Title: MGE1 – GrpE protein homolog, mitochondrial, Saccharomyces cerevisiae

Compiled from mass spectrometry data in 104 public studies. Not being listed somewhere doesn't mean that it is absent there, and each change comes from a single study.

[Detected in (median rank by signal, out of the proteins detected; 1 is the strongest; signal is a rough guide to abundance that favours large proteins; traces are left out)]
* colonies  #360 of 2500 (1 study)
* cultured cells  #620 of 3000 (86 studies, middle half 460 to 760)
* meiotic cells  #820 of 2600 (1 study)

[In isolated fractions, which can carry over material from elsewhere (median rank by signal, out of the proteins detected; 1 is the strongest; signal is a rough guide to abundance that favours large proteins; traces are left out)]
* cultured cells, mitochondria  #150 of 2600 (7 studies, 110 to 280)
* cultured cells, 3,000 g pellet  #200 of 3900 (1 study)
* cultured cells, 1,000 g pellet  #240 of 3900 (1 study)
* cultured cells, 6,000 g pellet  #510 of 4000 (1 study)
* cultured cells, nucleus  #500 of 3400 (2 studies, 450 to 540)
* cultured cells, soluble fraction  #540 of 2700 (2 studies, 490 to 590)

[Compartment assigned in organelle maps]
* mitochondrion  yeast cells

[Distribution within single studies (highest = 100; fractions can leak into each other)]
* fractions of cultured cells: whole 100, crude membranes 21, ER membranes, Rtn1 immunoisolation 7, carbonate-washed membranes 2
* fractions of cultured cells: 50 kDa filter retentate 100, 100 kDa filter retentate 81, 30 kDa filter retentate 39
* fractions of cultured cells: 3,000 g pellet 100, 1,000 g pellet 82, 6,000 g pellet 28, 12,000 g pellet 1

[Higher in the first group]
* 37 °C for 60 min vs 25 °C, Hsf1-depleted Msn2/4-deleted cells — Saccharomyces cerevisiae cells — 1.5× (n=3)
* Hsf1 depletion with Msn2/Msn4 deletion vs wild type, at 37 °C for 60 min — Saccharomyces cerevisiae cells — 2.1× (n=2)
* desiccated and rehydrated soluble fraction vs total lysate — clarified lysate of Saccharomyces cerevisiae BY4742 cells from log-phase culture — 1.6× (n=3)

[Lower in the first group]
* nitrogen limitation (C/N 50) vs carbon limitation — Saccharomyces cerevisiae chemostat cultures at dilution rate 0.2 per hour — 1.3× (n=2)
* 10 h vs 0 h in sporulation medium — diploid SK1 budding yeast cells — 1.5× (n=3)
* 37 °C vs 23 °C in wild type — mitochondria isolated from Saccharomyces cerevisiae YPH499 cells — 1.5× (n=4)

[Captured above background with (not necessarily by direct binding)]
* HA-PUB1 mutant N pull-down vs background control pull-down — anti-HA pull-downs from Saccharomyces cerevisiae cell lysates — 2.1× (n=5)
* Lsm1-TAP pull-down vs total extract — TAP-tag purifications from Saccharomyces cerevisiae cells vs total protein extract of Saccharomyces cerevisiae cells — quantified only in Lsm1 pull-down (n=3)
* Mcm4-GFP pull-down vs untagged control, both with MMS — GFP-trap pull-downs from Saccharomyces cerevisiae W303 cells — quantified only in Mcm4-GFP, MMS (n=3)
* V5-Pdr3 pull-down vs untagged control, both under import stress — anti-V5 pull-downs of V5-Pdr3 from W303 yeast cells vs anti-V5 pull-downs from W303 yeast cells (no V5 tag control) — quantified only in import stress (n=2)
* DestniID-Odc1 proximity labeling vs empty-vector control — streptavidin pull-downs of desthiobiotin-labeled proteins from Saccharomyces cerevisiae cells — quantified only in DestniID-Odc1 (n=3)

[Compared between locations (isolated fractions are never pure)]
* Elo3-isolated ER membranes vs whole cell lysate — Saccharomyces cerevisiae cells expressing Elo3 bait grown in SCD complete medium — 9.5× lower (n=3)
* Rtn1-isolated ER membranes vs whole cell lysate — Saccharomyces cerevisiae cells expressing Rtn1 bait grown in SCD complete medium — 5.8× lower (n=3)